## Oryza sativa Os05g0430800 – Amidophosphoribosyltransferase

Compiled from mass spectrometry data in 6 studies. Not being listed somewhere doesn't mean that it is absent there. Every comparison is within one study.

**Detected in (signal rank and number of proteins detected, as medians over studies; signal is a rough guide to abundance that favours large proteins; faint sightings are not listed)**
• leaf [no. 2600 of 7700 (4 studies, 980 to 7100)]
• seedling [no. 2200 of 4200 (1 study)]
• shoot (Oryza sativa with Rhizoctonia solani) [no. 2900 of 4300 (1 study)]
• shoot [no. 3000 of 4300 (1 study)]

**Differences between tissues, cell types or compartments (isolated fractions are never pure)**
• seed vs leaf [Oryza sativa]: 4.8× lower (n=3)